CD40 signalling complex in mouse primary B cells after 30 s of anti-CD40 stimulation

LPS-expanded splenic B cells came from knock-in mice whose CD40 is a chimera: a human extracellular and transmembrane part joined to the mouse cytoplasmic tail, which carries a One-Strep tag. Cells were stimulated for 30 seconds with a monoclonal antibody against human CD40, which mimics engagement by CD40 ligand. CD40 complexes were then purified on Strep-Tactin beads. Wild-type B cells treated the same way provide the untagged background control.

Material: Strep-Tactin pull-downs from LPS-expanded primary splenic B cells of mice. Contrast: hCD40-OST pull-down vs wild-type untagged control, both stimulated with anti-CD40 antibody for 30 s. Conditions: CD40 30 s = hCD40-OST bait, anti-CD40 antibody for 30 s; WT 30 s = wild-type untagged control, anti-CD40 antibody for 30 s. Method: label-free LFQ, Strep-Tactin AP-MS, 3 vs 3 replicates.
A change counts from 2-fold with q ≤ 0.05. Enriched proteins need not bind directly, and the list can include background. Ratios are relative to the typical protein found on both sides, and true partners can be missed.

Of 1291 proteins compared, 9 were enriched.

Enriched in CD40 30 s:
Gene or accession	Name	Factor	Consistent replicates	q
P25942HyB		62000x	3/3	5e-06
Traf2	TNF receptor-associated factor 2	3000x	3/3	0.0001
Traf3	TNF receptor-associated factor 3	170x	3/3	0.0002
Traf1	TNF receptor-associated factor 1	130x	3/3	0.0001
Ankrd13a	Ankyrin repeat domain-containing protein 13A	30x	3/3	0.0005
Wrnip1	ATPase WRNIP1	8.1x	3/3	0.007
Birc2	Baculoviral IAP repeat-containing protein 2	3.8x	3/3	0.05
Gcn1	Stalled ribosome sensor GCN1	3.5x	3/3	0.05

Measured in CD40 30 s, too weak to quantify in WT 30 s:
Gene name	Protein name	Replicates detected
Rbck1	RanBP-type and C3HC4-type zinc finger-containing protein 1	3/3

The bait (listed as P25942HyB) is accompanied by TRAF2, TRAF3 and TRAF1, the adaptors that dock on the CD40 cytoplasmic tail. Also enriched are cIAP1 (Birc2) and HOIL-1 (Rbck1), ubiquitin ligases recruited by TRAF2 that build ubiquitin chains to activate NF-κB. Ankrd13a, a regulator of receptor endocytosis, is also enriched.